Homo sapiens ABCG5, ATP-binding cassette sub-family G member 5

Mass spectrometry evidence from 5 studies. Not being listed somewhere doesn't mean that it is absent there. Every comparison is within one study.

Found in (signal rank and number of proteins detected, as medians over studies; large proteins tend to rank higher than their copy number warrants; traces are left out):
bile; rank 1200 of 2000 (2 studies, 1000 to 1500)
hepatocytes; rank 3400 of 5200 (2 studies)

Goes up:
term vs second trimester gestation [extracellular vesicles isolated from human amniotic fluid]: 5.8× (n=6)

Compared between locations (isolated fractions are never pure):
hepatic stellate cells vs hepatocytes [Homo sapiens]: quantified only in Hepatocytes (n=3)
liver sinusoidal endothelial cells vs hepatocytes [Homo sapiens]: quantified only in Hepatocytes (n=3)